## AI1 (Putative COX1/OXI3 intron 1 protein), Saccharomyces cerevisiae [P03875]

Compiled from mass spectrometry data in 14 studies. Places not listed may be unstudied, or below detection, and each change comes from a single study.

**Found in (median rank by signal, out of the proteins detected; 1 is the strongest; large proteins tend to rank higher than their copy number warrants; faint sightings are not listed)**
  cultured cells; #1600 of 3800 (10 studies, middle half 570 to 2500)

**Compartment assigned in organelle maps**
  mitochondrion; yeast cells

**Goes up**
  oleate vs glucose as carbon source [whole cells of Saccharomyces cerevisiae strain BY4741]: quantified only in oleate (n=4)

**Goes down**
  nitrogen limitation (C/N 50) vs carbon limitation [Saccharomyces cerevisiae chemostat cultures at dilution rate 0.2 per hour]: 1.9-fold (n=2)
  nitrogen limitation (C/N 115) vs carbon limitation [Saccharomyces cerevisiae chemostat cultures at dilution rate 0.2 per hour]: 2.1-fold (n=2)
  37 °C vs 23 °C in wild type [mitochondria isolated from Saccharomyces cerevisiae YPH499 cells]: 2.2-fold (n=4)

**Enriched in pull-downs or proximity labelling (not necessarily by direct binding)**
  FLAG-tagged Jlp2 pull-down vs HA-tagged Jlp2 control [anti-FLAG pull-downs from Saccharomyces cerevisiae cells]: quantified only in Jlp2-FLAG (n=4)